# Brcc3dc (Lys-63-specific deubiquitinase BRCC36-like), Mus musculus

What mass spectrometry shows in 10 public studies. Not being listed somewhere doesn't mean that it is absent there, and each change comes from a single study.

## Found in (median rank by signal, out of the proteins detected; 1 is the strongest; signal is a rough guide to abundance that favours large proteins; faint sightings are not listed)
• muscle-tendon junction  no. 2000 of 3400 (1 study)
• left ventricle  no. 2700 of 5000 (2 studies, 2100 to 3300)
• lung tumor  no. 2900 of 5500 (1 study)
• tendon  no. 2500 of 3600 (1 study)
• skeletal muscle  no. 3400 of 5900 (2 studies, 1900 to 4900)
• round spermatids  no. 4400 of 7000 (1 study)
• testis  no. 5100 of 8400 (1 study)

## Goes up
• inguinal white adipose tissue of adult male C57BL/6J mice; high-fat diet-induced obesity vs chow-fed control: 1.7-fold (n=5)
• lung of adult C57BL/6J mice; Adh5 knockout vs wild type, both bleomycin-treated: 1.4-fold (n=3)
• sorted male germ cells from mouse testis; zygotene vs leptotene spermatocytes: quantified only in Zygotene (n=3)
• sorted male germ cells from mouse testis; early pachytene vs zygotene spermatocytes: 3.3-fold (n=3)

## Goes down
• lung of adult C57BL/6J mice; bleomycin (21 days) vs PBS, in wild type: 1.9-fold (n=3)
• testis of six-week-old male C57 mice; NHWD870 (4 mg/kg, 3 weeks) vs untreated: 1.5-fold (n=3)